# I79_010729 (Clathrin heavy chain), Cricetulus griseus

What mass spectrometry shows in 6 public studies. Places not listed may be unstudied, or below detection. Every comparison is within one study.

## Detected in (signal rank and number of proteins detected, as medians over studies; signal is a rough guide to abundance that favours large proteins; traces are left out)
• CHO-K1GS cells; no. 29 of 4700 (1 study)
• CHO-K1 cells; no. 31 of 4400 (3 studies, 9 to 270)
• V79 cells; no. 68 of 2200 (1 study)

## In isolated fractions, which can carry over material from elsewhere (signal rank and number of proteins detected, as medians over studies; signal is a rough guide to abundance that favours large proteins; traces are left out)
• CHO cells, subcellular fractions pooled; no. 150 of 4600 (1 study)
• CHO cells, culture medium; no. 300 of 1400 (1 study)